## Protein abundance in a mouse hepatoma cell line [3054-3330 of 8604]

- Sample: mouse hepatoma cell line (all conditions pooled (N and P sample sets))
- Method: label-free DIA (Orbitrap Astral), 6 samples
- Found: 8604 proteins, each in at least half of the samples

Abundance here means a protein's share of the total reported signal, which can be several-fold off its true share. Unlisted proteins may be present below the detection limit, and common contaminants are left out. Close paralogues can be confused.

- Exosc5 – Exosome complex component RRP46 [Q9CRA8]  43 ppm
- 2810004N23Rik – Uncharacterized protein [Q9CSU7]  43 ppm
- Rbm33 – RNA-binding protein 33 [Q9CXK9]  43 ppm
- Golph3 – Golgi phosphoprotein 3 [Q9CRA5]  43 ppm
- Znf830 – Zinc finger protein 830 [Q8R1N0]  43 ppm
- Grb2 – Growth factor receptor-bound protein 2 [Q60631]  43 ppm
- Pgm2 – Phosphopentomutase [Q7TSV4]  43 ppm
- Acnat1 – Acyl-coenzyme A amino acid N-acyltransferase 1 [A2AKK5]  43 ppm
- Pglyrp1 – Peptidoglycan recognition protein 1 [O88593]  43 ppm
- Med14 – Mediator of RNA polymerase II transcription subunit 14 [A2ABV5]  43 ppm
- Golga1 – Golgin subfamily A member 1 [Q9CW79]  43 ppm
- Pfkm – ATP-dependent 6-phosphofructokinase, muscle type [P47857]  43 ppm
- Zfand6 – AN1-type zinc finger protein 6 [Q9DCH6]  43 ppm
- Tns2 – Tensin-2 [Q8CGB6]  43 ppm
- Axin2 – Axin-2 [O88566]  43 ppm
- Slc7a6 – Y+L amino acid transporter 2 [Q8BGK6]  43 ppm
- Amotl2 – Angiomotin-like protein 2 [Q8K371]  43 ppm
- Osbpl8 – Oxysterol-binding protein-related protein 8 [B9EJ86]  43 ppm
- Tmem259 – Membralin [Q8CIV2]  43 ppm
- Atpaf1 – ATP synthase mitochondrial F1 complex assembly factor 1 [Q811I0]  43 ppm
- Stxbp2 – Syntaxin-binding protein 2 [Q64324]  43 ppm
- Ndufs8 – NADH dehydrogenase [ubiquinone] iron-sulfur protein 8, mitochondrial [Q8K3J1]  43 ppm
- Znf280c – Zinc finger protein 280C [Q6P3Y5]  43 ppm
- Vps16 – Vacuolar protein sorting-associated protein 16 homolog [Q920Q4]  42 ppm
- Ctsl – Procathepsin L [P06797]  42 ppm
- Ppp2r5d – Serine/threonine-protein phosphatase 2A 56 kDa regulatory subunit [Q7TNL5]  42 ppm
- Snrnp27 – U4/U6.U5 small nuclear ribonucleoprotein 27 kDa protein [Q8K194]  42 ppm
- Smad2 – Mothers against decapentaplegic homolog 2 [Q62432]  42 ppm
- Ncoa6 – Nuclear receptor coactivator 6 [Q9JL19]  42 ppm
- Tnpo3 – Transportin-3 [Q6P2B1]  42 ppm
- Rbpj – Recombining binding protein suppressor of hairless [P31266]  42 ppm
- Pcbd1 – Pterin-4-alpha-carbinolamine dehydratase [P61458]  42 ppm
- Snx9 – Sorting nexin-9 [Q91VH2]  42 ppm
- Adsl – Adenylosuccinate lyase [P54822]  42 ppm
- Abcb1b – ATP-dependent translocase ABCB1 [P06795]  42 ppm
- Wdr75 – WD repeat-containing protein 75 [Q3U821]  42 ppm
- Srbd1 – S1 RNA-binding domain-containing protein 1 [Q497V5]  42 ppm
- Ddr2 – Discoidin domain-containing receptor 2 [Q62371]  42 ppm
- Pdp2 – [Pyruvate dehydrogenase [acetyl-transferring]]-phosphatase 2, mitochondrial [Q504M2]  42 ppm
- Ephb4 – Ephrin type-B receptor 4 [P54761]  42 ppm
- Ripk1 – Receptor-interacting serine/threonine-protein kinase 1 [Q60855]  42 ppm
- Cadm1 – Cell adhesion molecule 1 [Q8R5M8]  42 ppm
- Gpaa1 – GPI-anchor transamidase component GPAA1 [Q9WTK3]  42 ppm
- Mpp2 – MAGUK p55 subfamily member 2 [Q9WV34]  42 ppm
- Rrp8 – Ribosomal RNA-processing protein 8 [Q9DB85]  42 ppm
- Lonp2 – Lon protease homolog 2, peroxisomal [Q9DBN5]  42 ppm
- Slirp – SRA stem-loop-interacting RNA-binding protein, mitochondrial [Q9D8T7]  42 ppm
- Rad23a – UV excision repair protein RAD23 homolog A [P54726]  42 ppm
- Ptk2 – Focal adhesion kinase 1 [P34152]  42 ppm
- Pik3c2a – Phosphatidylinositol 4-phosphate 3-kinase C2 domain-containing subunit alpha [Q61194]  42 ppm
- Map2k2 – Dual specificity mitogen-activated protein kinase kinase 2 [Q63932]  42 ppm
- Gclc – Glutamate--cysteine ligase catalytic subunit [P97494]  42 ppm
- Setx – Probable helicase senataxin [A2AKX3]  42 ppm
- Gtf3c3 – General transcription factor IIIC, polypeptide 3 [Q3TMP1]  42 ppm
- Ormdl2 – ORM1-like protein 2 [Q9CQZ0]  42 ppm
- Ddx10 – Probable ATP-dependent RNA helicase DDX10 [Q80Y44]  42 ppm
- Ap1m1 – AP-1 complex subunit mu-1 [P35585]  42 ppm
- Sun2 – SUN domain-containing protein 2 [Q8BJS4]  42 ppm
- Hdhd2 – Haloacid dehalogenase-like hydrolase domain-containing protein 2 [Q3UGR5]  42 ppm
- Fbxo6 – F-box only protein 6 [Q9QZN4]  42 ppm
- Gsta4 – Glutathione S-transferase A4 [P24472]  42 ppm
- Itsn1 – Intersectin-1 [Q9Z0R4]  42 ppm
- Phc2 – Polyhomeotic-like protein 2 [Q9QWH1]  42 ppm
- Setd1a – Histone-lysine N-methyltransferase SETD1A [E9PYH6]  42 ppm
- Tubgcp2 – Gamma-tubulin complex component 2 [Q921G8]  42 ppm
- Map2k1 – Dual specificity mitogen-activated protein kinase kinase 1 [P31938]  42 ppm
- Eed – Polycomb protein EED [Q921E6]  42 ppm
- Rfx1 – MHC class II regulatory factor RFX1 [P48377]  42 ppm
- Vps13a – Intermembrane lipid transfer protein VPS13A [Q5H8C4]  42 ppm
- Dnajb12 – DnaJ homolog subfamily B member 12 [Q9QYI4]  42 ppm
- Cluh – Clustered mitochondria protein homolog [Q5SW19]  42 ppm
- Abhd16a – Phosphatidylserine lipase ABHD16A [Q9Z1Q2]  42 ppm
- Dnttip1 – Deoxynucleotidyltransferase terminal-interacting protein 1 [Q99LB0]  42 ppm
- Desi1 – Desumoylating isopeptidase 1 [Q9CQT7]  42 ppm
- Hmgn5 – High mobility group nucleosome-binding domain-containing protein 5 [Q9JL35]  42 ppm
- Rab33b – Ras-related protein Rab-33B [O35963]  41 ppm
- App – Amyloid-beta precursor protein [P12023]  41 ppm
- Odr4 – Protein odr-4 homolog [Q4PJX1]  41 ppm
- Pcf11 – Pre-mRNA cleavage complex 2 protein Pcf11 [G3X9Z4]  41 ppm
- Rreb1 – Ras-responsive element-binding protein 1 [Q3UH06]  41 ppm
- Ube4b – Ubiquitin conjugation factor E4 B [Q9ES00]  41 ppm
- Atg7 – Ubiquitin-like modifier-activating enzyme ATG7 [Q9D906]  41 ppm
- Mrpl40 – Large ribosomal subunit protein mL40 [Q9Z2Q5]  41 ppm
- Mrpl4 – Large ribosomal subunit protein uL4m [Q9DCU6]  41 ppm
- Exosc1 – Exosome complex component CSL4 [Q9DAA6]  41 ppm
- Pex11b – Peroxisomal membrane protein 11B [Q9Z210]  41 ppm
- Capza2 – F-actin-capping protein subunit alpha-2 [P47754]  41 ppm
- Anapc4 – Anaphase-promoting complex subunit 4 [Q91W96]  41 ppm
- Crk – Adapter molecule crk [Q64010]  41 ppm
- Orc2 – Origin recognition complex subunit 2 [Q60862]  41 ppm
- Pin4 – Peptidyl-prolyl cis-trans isomerase NIMA-interacting 4 [Q9CWW6]  41 ppm
- Osbpl7 – Oxysterol-binding protein [A2A716]  41 ppm
- Dffa – DNA fragmentation factor subunit alpha [O54786]  41 ppm
- Arih1 – E3 ubiquitin-protein ligase ARIH1 [Q9Z1K5]  41 ppm
- Cd2bp2 – CD2 antigen cytoplasmic tail-binding protein 2 [Q9CWK3]  41 ppm
- Fhip2a – FHF complex subunit HOOK interacting protein 2A [Q8CDM8]  41 ppm
- Sugp1 – SURP and G-patch domain-containing protein 1 [Q8CH02]  41 ppm
- Rabac1 – Prenylated Rab acceptor protein 1 [Q9Z0S9]  41 ppm
- Cdc40 – Pre-mRNA-processing factor 17 [Q9DC48]  41 ppm
- Rabggta – Geranylgeranyl transferase type-2 subunit alpha [Q9JHK4]  41 ppm
- Nhp2 – H/ACA ribonucleoprotein complex subunit 2 [Q9CRB2]  41 ppm
- Cxxc1 – CXXC-type zinc finger protein 1 [Q9CWW7]  41 ppm
- Msto1 – Protein misato homolog 1 [Q2YDW2]  41 ppm
- Eefsec – Selenocysteine-specific elongation factor [Q9JHW4]  41 ppm
- Sms – Spermine synthase [P97355]  41 ppm
- Slu7 – Pre-mRNA-splicing factor SLU7 [Q8BHJ9]  41 ppm
- Ass1 – Argininosuccinate synthase [P16460]  41 ppm
- Lmf2 – Lipase maturation factor 2 [Q8C3X8]  41 ppm
- Abraxas1 – BRCA1-A complex subunit Abraxas 1 [Q8BPZ8]  41 ppm
- Dhx8 – ATP-dependent RNA helicase DHX8 [A2A4P0]  41 ppm
- Mbd3 – Methyl-CpG-binding domain protein 3 [Q9Z2D8]  41 ppm
- Zpr1 – Zinc finger protein ZPR1 [Q62384]  41 ppm
- Prpf18 – Pre-mRNA-splicing factor 18 [Q8BM39]  41 ppm
- Aldh4a1 – Delta-1-pyrroline-5-carboxylate dehydrogenase, mitochondrial [Q8CHT0]  41 ppm
- Nit1 – Deaminated glutathione amidase [Q8VDK1]  41 ppm
- Chlsn – Cholesin [Q9CXL3]  41 ppm
- Nudt2 – Bis(5'-nucleosyl)-tetraphosphatase [asymmetrical] [P56380]  41 ppm
- Msi2 – RNA-binding protein Musashi homolog 2 [Q920Q6]  41 ppm
- Gins3 – DNA replication complex GINS protein PSF3 [Q9CY94]  41 ppm
- Pecr – Peroxisomal trans-2-enoyl-CoA reductase [Q99MZ7]  41 ppm
- Plxna1 – Plexin-A1 [P70206]  41 ppm
- Purb – Transcriptional regulator protein Pur-beta [O35295]  41 ppm
- Kif13b – Kinesin family member 13B [A0A286YCV9]  41 ppm
- Atxn1l – Ataxin-1-like [P0C7T6]  41 ppm
- Pof1b – Protein POF1B [Q8K4L4]  41 ppm
- Ptprg – Receptor-type tyrosine-protein phosphatase gamma [Q05909]  40 ppm
- Gins2 – DNA replication complex GINS protein PSF2 [Q9D600]  40 ppm
- Ccdc127 – Coiled-coil domain-containing protein 127 [Q3TC33]  40 ppm
- Med12 – Mediator of RNA polymerase II transcription subunit 12 [A2AGH6]  40 ppm
- Fosl2 – Fos-related antigen 2 [P47930]  40 ppm
- Strn4 – Striatin-4 [P58404]  40 ppm
- Rif1 – Telomere-associated protein RIF1 [Q6PR54]  40 ppm
- Ppp6c – Serine/threonine-protein phosphatase 6 catalytic subunit [Q9CQR6]  40 ppm
- Mtor – Serine/threonine-protein kinase mTOR [Q9JLN9]  40 ppm
- Rbm6 – MKIAA4015 protein [S4R1W5]  40 ppm
- Tfg – PB1 domain-containing protein [Q9D828]  40 ppm
- Plekhg3 – Pleckstrin homology domain-containing family G member 3 [Q4VAC9]  40 ppm
- Xrn1 – 5'-3' exoribonuclease 1 [P97789]  40 ppm
- Tmed2 – Transmembrane emp24 domain-containing protein 2 [Q9R0Q3]  40 ppm
- Tapbpl – Tapasin-related protein [Q8VD31]  40 ppm
- Fkbp15 – FK506-binding protein 15 [Q6P9Q6]  40 ppm
- Gpatch11 – G patch domain-containing protein 11 [Q3UFS4]  40 ppm
- Cbr3 – Carbonyl reductase [NADPH] 3 [Q8K354]  40 ppm
- Ube2r2 – Ubiquitin-conjugating enzyme E2 R2 [Q6ZWZ2]  40 ppm
- Abhd6 – Monoacylglycerol lipase ABHD6 [Q8R2Y0]  40 ppm
- Nudcd2 – NudC domain-containing protein 2 [Q9CQ48]  40 ppm
- Ints9 – Integrator complex subunit 9 [Q8K114]  40 ppm
- Rras – Ras-related protein R-Ras [P10833]  40 ppm
- Tmem63a – Mechanosensitive cation channel TMEM63A [Q91YT8]  40 ppm
- Ncapg – Non-SMC condensin I complex, subunit G [E9PWG6]  40 ppm
- Lrrfip2 – Leucine-rich repeat flightless-interacting protein 2 [Q91WK0]  40 ppm
- Chd1 – Chromodomain-helicase-DNA-binding protein 1 [P40201]  40 ppm
- Vps33a – Vacuolar protein sorting-associated protein 33A [Q9D2N9]  40 ppm
- Klhl9 – Kelch-like protein 9 [Q6ZPT1]  40 ppm
- Sephs1 – Selenide, water dikinase 1 [Q8BH69]  40 ppm
- Kctd10 – BTB/POZ domain-containing adapter for CUL3-mediated RhoA degradation protein 3 [Q922M3]  40 ppm
- Sumf1 – Formylglycine-generating enzyme [Q8R0F3]  40 ppm
- Crtap – Cartilage-associated protein [Q9CYD3]  40 ppm
- Armt1 – Damage-control phosphatase ARMT1 [A6H630]  40 ppm
- Dcaf12 – DDB1- and CUL4-associated factor 12 [Q8BGZ3]  40 ppm
- Akap8l – A-kinase anchor protein 8-like [Q9R0L7]  40 ppm
- Atf7ip – Activating transcription factor 7-interacting protein 1 [Q7TT18]  40 ppm
- Nfrkb – Nuclear factor related to kappa-B-binding protein [Q6PIJ4]  40 ppm
- Lig1 – DNA ligase 1 [P37913]  40 ppm
- Elp3 – Elongator complex protein 3 [Q9CZX0]  40 ppm
- Rars2 – Probable arginine--tRNA ligase, mitochondrial [Q3U186]  40 ppm
- Kif4 – Chromosome-associated kinesin KIF4 [P33174]  40 ppm
- Hexa – Beta-hexosaminidase subunit alpha [P29416]  40 ppm
- Lclat1 – Lysocardiolipin acyltransferase 1 [Q3UN02]  40 ppm
- Chaf1a – Chromatin assembly factor 1 subunit A [Q9QWF0]  40 ppm
- Marchf5 – E3 ubiquitin-protein ligase MARCHF5 [Q3KNM2]  40 ppm
- Rock1 – Rho-associated protein kinase 1 [P70335]  40 ppm
- Casp7 – Caspase-7 [P97864]  39 ppm
- Sec16a – Protein transport protein Sec16A [E9QAT4]  39 ppm
- Sart3 – Spliceosome associated factor 3, U4/U6 recycling protein [Q9JLI8]  39 ppm
- Nf1 – Neurofibromin [Q04690]  39 ppm
- Fam32a – Protein FAM32A [Q9CR80]  39 ppm
- Brox – BRO1 domain-containing protein BROX [Q8K2Q7]  39 ppm
- Palmd – Palmdelphin [Q9JHU2]  39 ppm
- Gmfb – Glia maturation factor beta [Q9CQI3]  39 ppm
- Ehmt2 – Histone-lysine N-methyltransferase EHMT2 [Q9Z148]  39 ppm
- Abcd1 – ATP-binding cassette sub-family D member 1 [P48410]  39 ppm
- Card19 – Caspase recruitment domain-containing protein 19 [Q9D1I2]  39 ppm
- Spred1 – Sprouty-related, EVH1 domain-containing protein 1 [Q924S8]  39 ppm
- Yy1 – Transcriptional repressor protein YY1 [Q00899]  39 ppm
- Pym1 – Partner of Y14 and mago [Q8CHP5]  39 ppm
- Ndufb6 – NADH dehydrogenase [ubiquinone] 1 beta subcomplex subunit 6 [Q3UIU2]  39 ppm
- Pak1 – Serine/threonine-protein kinase PAK 1 [O88643]  39 ppm
- Sra1 – Steroid receptor RNA activator 1 [Q80VJ2]  39 ppm
- Selenof – Selenoprotein F [Q9ERR7]  39 ppm
- Cdc27 – Cell division cycle protein 27 homolog [A2A6Q5]  39 ppm
- Arfgef1 – Brefeldin A-inhibited guanine nucleotide-exchange protein 1 [G3X9K3]  39 ppm
- Ppp1cc – Serine/threonine-protein phosphatase PP1-gamma catalytic subunit [P63087]  39 ppm
- Zfpl1 – Zinc finger protein-like 1 [Q9DB43]  39 ppm
- Prps1 – Ribose-phosphate pyrophosphokinase 1 [Q9D7G0]  39 ppm
- Ubr5 – E3 ubiquitin-protein ligase UBR5 [Q80TP3]  39 ppm
- Dcaf13 – DDB1- and CUL4-associated factor 13 [Q6PAC3]  39 ppm
- Mgat1 – Alpha-1,3-mannosyl-glycoprotein 2-beta-N-acetylglucosaminyltransferase [P27808]  39 ppm
- Dis3 – Exosome complex exonuclease RRP44 [Q9CSH3]  39 ppm
- Eif4e2 – Eukaryotic translation initiation factor 4E type 2 [Q8BMB3]  39 ppm
- Kpna1 – Importin subunit alpha-5 [Q60960]  39 ppm
- Cd109 – CD109 antigen [Q8R422]  39 ppm
- Plod1 – Procollagen-lysine,2-oxoglutarate 5-dioxygenase 1 [Q9R0E2]  39 ppm
- Bola3 – BolA-like protein 3 [Q8CEI1]  39 ppm
- Gps2 – G protein pathway suppressor 2 [Q921N8]  39 ppm
- Nbeal1 – Neurobeachin like 1 [E9PYP2]  39 ppm
- Naa10 – N-alpha-acetyltransferase 10 [Q9QY36]  39 ppm
- Ncor2 – Nuclear receptor corepressor 2 [Q9WU42]  39 ppm
- Polr2i – DNA-directed RNA polymerase II subunit RPB9 [P60898]  39 ppm
- Crybg1 – Crystallin beta-gamma domain containing 1 [A0A0G2JG52]  39 ppm
- Sfn – 14-3-3 protein sigma [O70456]  39 ppm
- Naglu – Naglu [O54752]  39 ppm
- Otud6b – Deubiquitinase OTUD6B [Q8K2H2]  39 ppm
- Sec23a – Protein transport protein Sec23A [Q01405]  39 ppm
- Ints11 – Integrator complex subunit 11 [Q9CWS4]  39 ppm
- Nudt8 – Mitochondrial coenzyme A diphosphatase NUDT8 [Q9CR24]  39 ppm
- Ints14 – Integrator complex subunit 14 [Q8R3P6]  39 ppm
- Pih1d1 – PIH1 domain-containing protein 1 [Q9CQJ2]  39 ppm
- Mrps18a – Large ribosomal subunit protein mL66 [Q99N85]  39 ppm
- Slfn9 – Schlafen family member 9 [B1ARD6]  39 ppm
- Dhrs7b – Dehydrogenase/reductase SDR family member 7B [Q99J47]  39 ppm
- Map3k3 – Mitogen-activated protein kinase kinase kinase 3 [Q61084]  39 ppm
- Armc8 – Armadillo repeat-containing protein 8 [Q9DBR3]  39 ppm
- Prrc1 – Protein PRRC1 [Q3UPH1]  39 ppm
- Rab8a – Ras-related protein Rab-8A [P55258]  39 ppm
- Paip2 – Polyadenylate-binding protein-interacting protein 2 [Q9D6V8]  38 ppm, found in 5 of 6
- Akap13 – A-kinase anchor protein 13 [E9Q394]  38 ppm
- Cd9 – CD9 antigen [P40240]  38 ppm
- Ankfy1 – Rabankyrin-5 [Q810B6]  38 ppm
- Rexo4 – RNA exonuclease 4 [Q6PAQ4]  38 ppm
- Pex26 – Peroxisome assembly protein 26 [Q8BGI5]  38 ppm
- Echdc2 – Enoyl-CoA hydratase domain-containing protein 2, mitochondrial [Q3TLP5]  38 ppm
- Ubap2 – Ubiquitin-associated protein 2 [Q91VX2]  38 ppm
- Spen – Msx2-interacting protein [Q62504]  38 ppm
- Cavin2 – Caveolae-associated protein 2 [Q63918]  38 ppm
- Cert1 – Ceramide transfer protein [Q9EQG9]  38 ppm
- Cwf19l1 – CWF19-like protein 1 [Q8CI33]  38 ppm
- Tanc1 – Protein TANC1 [Q0VGY8]  38 ppm
- Ggcx – Vitamin K-dependent gamma-carboxylase [Q9QYC7]  38 ppm
- Hgh1 – Protein HGH1 homolog [Q8C3I8]  38 ppm
- Wrnip1 – ATPase WRNIP1 [Q91XU0]  38 ppm
- Bms1 – BMS1 homolog, ribosome assembly protein (Yeast) [Q6PGF5]  38 ppm
- Kdm2a – Lysine-specific demethylase 2A [P59997]  38 ppm
- Pard3 – Partitioning defective 3 homolog [Q99NH2]  38 ppm
- Heg1 – Protein HEG homolog 1 [E9Q7X6]  38 ppm
- Ubxn7 – UBX domain-containing protein 7 [Q6P5G6]  38 ppm
- Lcmt1 – Leucine carboxyl methyltransferase 1 [A2RTH5]  38 ppm
- Etfbkmt – Electron transfer flavoprotein beta subunit lysine methyltransferase [Q80ZM3]  38 ppm
- Echdc3 – Enoyl-CoA hydratase domain-containing protein 3, mitochondrial [Q9D7J9]  38 ppm
- Znf148 – Zinc finger protein 148 [Q61624]  38 ppm
- Phf2 – Lysine-specific demethylase PHF2 [Q9WTU0]  38 ppm
- Rfc3 – Replication factor C subunit 3 [Q8R323]  38 ppm
- Ddx52 – Probable ATP-dependent RNA helicase DDX52 [Q8K301]  38 ppm
- Myh3 – Myosin-3 [P13541]  38 ppm, found in 3 of 6
- Cdk7 – Cyclin-dependent kinase 7 [Q03147]  38 ppm
- Ric8a – Chaperone Ric-8A [Q3TIR3]  38 ppm
- Arb2a – Cotranscriptional regulator ARB2A [Q3TNH5]  38 ppm
- Clasp1 – CLIP-associating protein 1 [Q80TV8]  38 ppm
- Chaf1b – Chromatin assembly factor 1 subunit B [Q9D0N7]  38 ppm
- Anapc2 – Anaphase-promoting complex subunit 2 [Q8BZQ7]  38 ppm
- Orc4 – Origin recognition complex subunit 4 [O88708]  38 ppm
- Vps45 – Vacuolar protein sorting-associated protein 45 [P97390]  38 ppm
- Araf – Serine/threonine-protein kinase A-Raf [P04627]  38 ppm
- Daam1 – Disheveled-associated activator of morphogenesis 1 [Q8BPM0]  38 ppm
- Rft1 – Man(5)GlcNAc(2)-PP-dolichol translocation protein RFT1 [Q8C3B8]  38 ppm
- Bag1 – BAG family molecular chaperone regulator 1 [Q60739]  38 ppm
- Lpcat4 – Lysophospholipid acyltransferase LPCAT4 [Q6NVG1]  38 ppm
- Dctpp1 – dCTP pyrophosphatase 1 [Q9QY93]  38 ppm
- Aarsd1 – Alanyl-tRNA editing protein Aarsd1 [Q3THG9]  38 ppm
- Cdk19 – Cyclin-dependent kinase 19 [Q8BWD8]  38 ppm
- Actr1b – Beta-centractin [Q8R5C5]  37 ppm
- Brms1l – Breast cancer metastasis-suppressor 1-like protein [Q3U1T3]  37 ppm
- Xab2 – Pre-mRNA-splicing factor SYF1 [Q9DCD2]  37 ppm
- Srfbp1 – Serum response factor-binding protein 1 [Q9CZ91]  37 ppm
- Letmd1 – LETM1 domain-containing protein 1 [Q924L1]  37 ppm
- Adissp – Adipose-secreted signaling protein [Q9D1K7]  37 ppm
- Nelfb – Negative elongation factor B [Q8C4Y3]  37 ppm